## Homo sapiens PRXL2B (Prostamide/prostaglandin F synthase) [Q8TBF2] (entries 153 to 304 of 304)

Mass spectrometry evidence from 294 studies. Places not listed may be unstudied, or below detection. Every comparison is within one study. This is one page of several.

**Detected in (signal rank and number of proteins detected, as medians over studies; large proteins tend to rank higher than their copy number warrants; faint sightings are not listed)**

- MDA-MB-231 cells: #3900 of 6400 (5 studies, 2000 to 6300)
- HEK293 cells: #4300 of 7700 (7 studies, 3100 to 7400)
- cultured cancer cells: #4500 of 8300 (1 study)
- glioma stem cells: #4600 of 8500 (2 studies, 3600 to 5500)
- SNU-423 cells: #4000 of 6600 (1 study)
- kidney tubulointerstitium: #4100 of 6800 (1 study)
- exocrine pancreas parenchyma: #3800 of 5900 (1 study)
- MFM223 and MDA-MB-231 cells: #4200 of 6900 (1 study)
- SW1990 cells: #4200 of 7000 (1 study)
- midbrain organoids: #4000 of 6300 (1 study)
- LS180 cells: #5200 of 11000 (1 study)
- HT-29 cells: #4900 of 9100 (3 studies, 3400 to 5000)
- cultured adipocytes: #4000 of 6000 (1 study)
- U-937 cells: #3900 of 5800 (1 study)
- HFFF-TERT fibroblasts (Homo sapiens with Human betaherpesvirus 5): #4100 of 6200 (1 study)
- iPSC-derived myoblasts: #3900 of 5700 (1 study)
- SH-SY5Y cells: #5000 of 8900 (4 studies, 4400 to 5200)
- K562 cells: #4400 of 7000 (5 studies, 3200 to 5000)
- skin tumor: #4300 of 6500 (1 study)
- breast: #4600 of 7300 (1 study)
- colon cancer cells: #4200 of 6100 (1 study)
- 1321N1 cells: #5600 of 11000 (1 study)
- MCF7 cells: #4800 of 7800 (3 studies, 3100 to 5300)
- LS1034 cells: #4800 of 7900 (1 study)
- LM2 cells: #4600 of 7400 (1 study)
- MD55A3 cells: #4800 of 7700 (1 study)
- fibroblasts (Homo sapiens with Human betaherpesvirus 5): #4500 of 6900 (1 study)
- KM12C cells: #4500 of 6800 (1 study)
- LPS141 cells: #5000 of 8200 (1 study)
- cancer cell lines: #4700 of 7300 (1 study)
- umbilical vein endothelial cells: #4500 of 6500 (1 study)
- prostate cancer cells: #5500 of 9600 (1 study)
- prostate cancer organoids: #4700 of 7100 (1 study)
- H441 cells: #4900 of 7700 (2 studies, 4700 to 5100)
- foreskin fibroblasts: #5300 of 9000 (1 study)
- SNU-C5 cells: #5000 of 8000 (1 study)
- leukemic stem/progenitor cells: #4900 of 7800 (1 study)
- RKO cells: #4800 of 7300 (2 studies, 4600 to 5100)
- lentoid bodies: #5200 of 8700 (1 study)
- iPSC-derived neural cells: #5100 of 8300 (1 study)
- SNU-C5 cells (Homo sapiens with Escherichia coli): #5400 of 9100 (1 study)
- neural progenitor cells: #4800 of 7300 (3 studies, 2000 to 5000)
- NCI-H1975 cells: #5000 of 7900 (1 study)
- DAOY cells: #4700 of 7000 (1 study)
- HaCaT cells: #5400 of 9000 (2 studies, 5100 to 5700)
- HEK293T cells: #5000 of 7800 (3 studies, 2300 to 6500)
- embryoid bodies: #5600 of 9500 (1 study)
- GSC456 glioblastoma stem cells: #4800 of 7000 (1 study)
- iPSC-derived cardiac cells: #4700 of 6800 (1 study)
- HepG2 cells: #5200 of 8200 (6 studies, 3300 to 5400)
- HMy2.C1R cells: #5100 of 7700 (1 study)
- synovial membrane: #4800 of 7000 (1 study)
- HCT116 cells: #5100 of 7600 (6 studies, 3800 to 6500)
- ovarian tumor: #5100 of 7700 (2 studies, 4100 to 6200)
- mesenchymal stem cells: #5100 of 7500 (1 study)
- BT-20 cells: #5300 of 8100 (1 study)
- KYSE-270 cells: #5400 of 8300 (1 study)
- NCI-H2030 cells: #5400 of 7900 (1 study)
- kidney tubular epithelial cells: #5800 of 9200 (1 study)
- SK-MEL-28 cells: #6400 of 11000 (1 study)
- PSN1 cells: #5800 of 8900 (1 study)
- PANC-1 cells: #5800 of 8400 (1 study)
- T-REx-293 cells: #6100 of 8900 (1 study)
- iPSC-derived macrophages: #6200 of 9100 (1 study)
- MDA-MB-468 cells: #7200 of 11000 (1 study)

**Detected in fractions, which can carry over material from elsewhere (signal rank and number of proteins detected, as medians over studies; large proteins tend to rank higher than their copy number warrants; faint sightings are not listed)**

- blood plasma, depleted of abundant proteins: #650 of 2200 (1 study)
- amniotic fluid, extracellular vesicles: #1000 of 4100 (2 studies, 800 to 1200)
- rhabdomyosarcoma cells, membranes: #1300 of 4500 (1 study)

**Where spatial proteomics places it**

- cytoplasm: liver
- cytosol: SGBS adipocytes

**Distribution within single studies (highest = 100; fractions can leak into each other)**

- SK-BR-3 cells 100, MCF7 cells 62, HCC70 cells 60, HCC1187 cells 48, down to BT-549 cells 33
- SK-MEL-1 cells 100, G-361 cells 83, SK-MEL-3 cells 77, RPMI-7951 cells 42, down to SH-4 cells 28
- MOLT-13 cells 100, TALL-104 cells 99, MOLT-4 cells 82, PEER cells 63, down to SEM cells 21
- RPE1 cells 100, HCT116 cells 76, U2OS cells 53, HEK293T cells 44
- BLM cells 100, MCF7 cells 82, SK-MEL-2 cells 69, A431 cells 47, down to NCI-H2030 cells 20
- fractions of neural stem cells: cytosol 100, whole 35, nucleus 14

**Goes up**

- osteogenic induction for 14 days vs growth medium (day 0), mock control cells, in human ASC/TERT1 adipose-derived mesenchymal stem cells carrying an empty vector: 1.6× (n=3)
- day 43 vs day 0 of differentiation, in human cerebral organoids derived from stem cells: 1.3× (n=4)
- day 70 vs day 0 of differentiation, in human cerebral organoids derived from stem cells: 1.6× (n=4)
- day 120 vs day 0 of differentiation, in human cerebral organoids derived from stem cells: 1.6× (n=4)
- differentiated cells vs stem cells, in differentiated epithelial cells of human colon organoids grown in vitro vs stem cells of human colon organoids grown in vitro: 1.6× (n=3)
- cortical organoids (IDMA medium) vs undifferentiated iPSCs, in 10-week cortical organoids differentiated from human induced pluripotent stem cells vs human induced pluripotent stem cells (UCLiOO017-A-1 line): 9.6× (n=3)
- cortical organoids (BrainPhys medium) vs undifferentiated iPSCs, in 10-week cortical organoids differentiated from human induced pluripotent stem cells vs human induced pluripotent stem cells (UCLiOO017-A-1 line): 7.9× (n=3)
- 14 days of differentiation (PBS) vs undifferentiated, in human neural stem cells differentiated in culture for 14 days vs human neural stem cells in culture: 1.9× (n=3)
- neoplastic parenchyma vs histologically healthy acinar parenchyma, in microdissected parenchymal regions of pancreas from pancreatic ductal adenocarcinoma patients: 3.3× (n=9)
- gefitinib-resistant HCC827/GR vs parental HCC827, in human HCC827 lung adenocarcinoma cells: 2.6× (n=3)
- auxin-induced UPF1 depletion (24 h) vs DMSO, in human HCT116 cells with auxin-inducible degron-tagged UPF1: 1.8× (n=4)
- CC-885 (1 µM, 24 h) vs DMSO, in human HEK293 cells: 1.3× (n=3)
- hypoxia (1% O2, 1 week) vs normoxia (21% O2), in human HEK293 wild-type cells: 2.1× (n=3)
- NDUFB10 knockout vs wild type, in human HEK293T cells: 1.5× (n=3)
- HNF4A DNA-binding domain deletion vs wild type, at day 9, in hepatic progenitor cells (day 9 of differentiation) derived from human embryonic stem cells: 2.6× (n=4)
- Ngn2-induced neurons (18 days) vs hiPSCs, in human hiPSC-derived Ngn2-induced neurons vs human hiPSCs: 9.1× (n=2)
- day 7 of neuronal induction vs undifferentiated iPSCs, in human iPSC-derived cells carrying doxycycline-inducible NGN2, cultured feeder-free: 1.7× (n=3)
- day 14 of neuronal induction vs undifferentiated iPSCs, in human iPSC-derived cells carrying doxycycline-inducible NGN2, cultured feeder-free: 2.2× (n=3)
- passage 0 vs day 17 of differentiation, in human induced pluripotent stem cells differentiated into keratinocytes in culture: 1.9× (n=5)
- day 10 of neuronal differentiation vs undifferentiated iPSCs, in human KOLF2.1J iPSCs differentiated into neurons in culture: 4.2× (n=5)
- day 14 of neuronal differentiation vs undifferentiated iPSCs, in human KOLF2.1J iPSCs differentiated into neurons in culture: 6× (n=5)
- day 21 of neuronal differentiation vs undifferentiated iPSCs, in human KOLF2.1J iPSCs differentiated into neurons in culture: 5.6× (n=5)
- day 28 of neuronal differentiation vs undifferentiated iPSCs, in human KOLF2.1J iPSCs differentiated into neurons in culture: 4.7× (n=5)
- basal-out suspension culture vs Matrigel culture, both in differentiation medium for 6 days, in human jejunal enteroids derived from adult stem cells: 2.5× (n=4)
- apical-out suspension culture vs Matrigel culture, both in differentiation medium for 6 days, in human jejunal enteroids derived from adult stem cells: 3.9× (n=4)
- formalin-fixed paraffin-embedded vs fresh frozen preservation, in WHO grade I meningioma tumour tissue from patients: 1.9× (n=8)
- ONECUT2 induction with doxycycline vs uninduced, in human NCI-H510 small cell lung cancer cells with doxycycline-inducible ONECUT2: 1.6× (n=4)
- radioresistant OE33R vs parental radiosensitive OE33P, in human OE33 oesophageal adenocarcinoma cells: 2.4× (n=4)
- PC3 prostate cancer cells vs benign RWPE-1 cells, both in MEM, in human PC3 prostate cancer cells vs human RWPE-1 benign prostate epithelial cells: 2.1× (n=3)
- day 8 vs day 0 of neuronal induction, 2D culture, in human ReNcell neural stem cells differentiated into neurons: 2.9× (n=2)
- day 18 vs day 0 of neuronal induction, 2D culture, in human ReNcell neural stem cells differentiated into neurons: 2.7× (n=2)
- day 3 vs day 0 of neuronal induction, 3D culture, in human ReNcell neural stem cells differentiated into neurons: 1.6× (n=2)
- day 8 vs day 0 of neuronal induction, 3D culture, in human ReNcell neural stem cells differentiated into neurons: 1.7× (n=2)
- day 18 vs day 0 of neuronal induction, 3D culture, in human ReNcell neural stem cells differentiated into neurons: 1.5× (n=2)
- reconditioning with whole blood vs decellularized, in tissue-engineered human veins: 1.8× (n=15)

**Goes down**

- term vs second trimester gestation, in extracellular vesicles isolated from human amniotic fluid: 2.9× (n=6)
- EBV infection (2 days) vs uninfected, in primary B cells isolated from human peripheral blood and cultured: 1.5× (n=3)
- EBV infection (4 days) vs uninfected, in primary B cells isolated from human peripheral blood and cultured: 2.1× (n=3)
- EBV infection (7 days) vs uninfected, in primary B cells isolated from human peripheral blood and cultured: 1.7× (n=3)
- EBV infection (14 days) vs uninfected, in primary B cells isolated from human peripheral blood and cultured: 2.1× (n=3)
- EBV infection (28 days) vs uninfected, in primary B cells isolated from human peripheral blood and cultured: 2.4× (n=3)
- doxycycline-induced EWSR1-ERG knockdown vs untreated, in human CHLA-25 Ewing sarcoma cells with doxycycline-inducible EWSR1-ERG shRNA: 1.5× (n=3)
- FBL knockdown vs scrambled control, 48 h, in cultured human cells: 1.4× (n=3)
- cerebral amyloid angiopathy vs non-demented controls (Braak 0-3), in frontal cortex tissue homogenates from human donors: 1.8× (n=5)
- HSV-1 infection 48 h vs 0 h, in human gingival fibroblasts cultured in vitro: 1.8× (n=3)
- day 4 vs day 0 of neuronal differentiation, in H9 human embryonic stem cells differentiating into induced neurons by NGN2 induction: 1.3× (n=2)
- JC polyomavirus infection (day 21) vs mock infection, in small extracellular vesicles from the supernatant of human iPSC-derived astrocytes: 1.9× (n=4)
- JC polyomavirus infection (day 28) vs mock infection, in small extracellular vesicles from the supernatant of human iPSC-derived astrocytes: 2.5× (n=4)
- day 17 of differentiation vs day 0, in human induced pluripotent stem cells differentiated into keratinocytes in culture: 1.8× (n=5)
- day 7 of differentiation vs day 0 iPSCs, in human Ff-I01 iPSCs differentiated into hepatocyte-like cells in 2D culture: 2.1× (n=3)
- day 9 of differentiation vs day 0 iPSCs, in human Ff-I01 iPSCs differentiated into hepatocyte-like cells in 2D culture: 3× (n=3)
- day 11 of differentiation vs day 0 iPSCs, in human Ff-I01 iPSCs differentiated into hepatocyte-like cells in 2D culture: 4.6× (n=3)
- day 13 of differentiation vs day 0 iPSCs, in human Ff-I01 iPSCs differentiated into hepatocyte-like cells in 2D culture: 6.2× (n=3); this study has 2 more such comparisons
- chronic BRAF-inhibitor resistant vs parental, both DMSO-treated, in human K029A melanoma cells: 2.2× (n=3)
- A-83-01 vs no inhibitor, both with TGFb, in human LX2 hepatic stellate cells: 1.5× (n=3)
- M1 polarization (LPS + IFN-gamma) vs M2 polarization (IL-4 + IL-13), in in vitro polarized macrophages derived from blood monocytes of healthy donors: 1.7× (n=3)
- IGF1 supplementation vs none, day 3 of differentiation, in primary human myotubes differentiated in culture from skeletal muscle myoblasts in serum-free medium: 1.5× (n=4)
- IGF1 supplementation vs none, day 8 of differentiation, in primary human myotubes differentiated in culture from skeletal muscle myoblasts in serum-free medium: 3× (n=4)
- IGF1 supplementation vs none, day 9 of differentiation, in primary human myotubes differentiated in culture from skeletal muscle myoblasts in serum-free medium: 2.5× (n=4)
- day 10 vs day 1 of differentiation, with IGF1, in primary human myotubes differentiated in culture from skeletal muscle myoblasts in serum-free medium: 1.6× (n=4)
- 10 µM TBBPA vs DMSO (8 days), in in vitro differentiated human SGBS adipocytes: 1.9× (n=4)
- 10 µM TCBPA vs DMSO (8 days), in in vitro differentiated human SGBS adipocytes: 1.7× (n=4)
- differentiated vs undifferentiated, wild type, in human SH-SY5Y neuroblastoma cells: 3× (n=3)
- CDS2 knockout vs control sgRNA, in human SK-MEL-2 melanoma cells: 1.6× (n=4)
- 500 nM decitabine vs untreated, in human SKOV3-IP1 ovarian cancer cells: quantified only in control (n=3)
- SW620 vs SW480 cells, in human SW620 colorectal adenocarcinoma cells vs human SW480 colorectal adenocarcinoma cells: 1.5× (n=3)
- 2% DMSO vs N2B27 medium without DMSO, in human naive pluripotent stem cells differentiated in 2D culture toward trophectoderm: 2.7×
- TBXT-inhibiting DARPin D4 vs control DARPin E3_5, both with non-targeting sgRNA, in human UM-Chor1 chordoma cells expressing Cas9: quantified only in control (n=3)
- TBXT-inhibiting DARPin D4 vs control DARPin E3_5, both with IGFBP3 knockout, in human UM-Chor1 chordoma cells expressing Cas9: 1.9× (n=3)

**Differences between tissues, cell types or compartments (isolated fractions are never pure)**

- primary adipocytes vs stromal vascular fraction, in Homo sapiens: 3.6× lower (n=7)
- isolated cerebral vessels vs bulk cortical tissue, in cortical brain tissue of healthy adult humans: 3.4× lower (n=4)
- nucleus vs whole cell input, in human neural stem cells: 2.4× lower (n=4)
- nucleus vs cytosol, in human neural stem cells: 6.6× lower (n=4)
- hSYN1::dTomato+ neurons vs SOX2::EGFP+ progenitors at day 40, in Homo sapiens: 1.3× lower (n=3)
- hSYN1::dTomato+ neurons vs SOX2::EGFP+ progenitors at day 60, in Homo sapiens: 1.6× lower (n=3)
- hSYN1::dTomato+ neurons vs SOX2::EGFP+ progenitors at day 90, in Homo sapiens: 1.4× lower (n=3)